== Tribbles homolog 1 (TRIB1), Homo sapiens ==

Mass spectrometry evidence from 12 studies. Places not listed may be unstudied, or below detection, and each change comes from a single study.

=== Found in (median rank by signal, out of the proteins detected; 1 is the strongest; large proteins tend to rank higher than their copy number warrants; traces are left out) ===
• HCT116 cells — rank 3600 of 5900 (2 studies, 3400 to 3700)
• HT-29 cells — rank 4100 of 7500 (1 study)
• PC-3 cells — rank 5300 of 9000 (1 study)

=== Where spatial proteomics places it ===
• nucleus — NCI-H2009 cells

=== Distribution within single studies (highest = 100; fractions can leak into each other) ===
• HCC70 cells 100, HCC1937 cells 45, HCC1954 cells 26, BT-549 cells 23, down to LCC2 cells 13
• HCC1419 cells 100, HCC1143 cells 24, HCC38 cells 17, CAL-51 cells 16, down to SUM149PT cells 10

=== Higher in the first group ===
• covalent PIN1 inhibitor CL41 vs DMSO [cultured human cells]: 1.5x (n=2)
• MLN4924 (2 µM, 6 h) vs DMSO [human HEK293T cells]: quantified only in MLN4924 6 h (n=3)
• MLN4924 (2 µM, 24 h) vs DMSO [human HEK293T cells]: quantified only in MLN4924 24 h (n=3)
• acetaminophen plus interleukin-6 vs interleukin-6 alone [human HepG2 hepatoma cells]: quantified only in IL-6 + APAP (n=3)
• acetaminophen vs DMSO vehicle [human HepG2 hepatoma cells]: quantified only in APAP (n=3)
• 8 uM Bortezomib (4 h) vs untreated, proliferative cells [human IMR90 lung fibroblasts]: quantified only in Prolif. + Bortezomib (n=4)
• 8 uM Bortezomib (4 h) vs untreated, senescent cells [human IMR90 lung fibroblasts]: quantified only in Senescent + Bortezomib (n=4)

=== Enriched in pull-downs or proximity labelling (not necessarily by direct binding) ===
• GFP-TRIB3 pull-down vs GFP alone [anti-GFP pull-downs from human HEK293T cells transiently expressing GFP-fusion proteins]: quantified only in TRIB3 WT (n=3)
• GFP-TRIB2 pull-down vs GFP alone [anti-GFP pull-downs from human HEK293T cells transiently expressing GFP-fusion proteins]: quantified only in TRIB2 (n=3)
• VPS72 antibody IP vs GFP antibody IP [native mononucleosome chromatin immunoprecipitates from human HEK293T cells]: quantified only in VPS72 IP (n=2)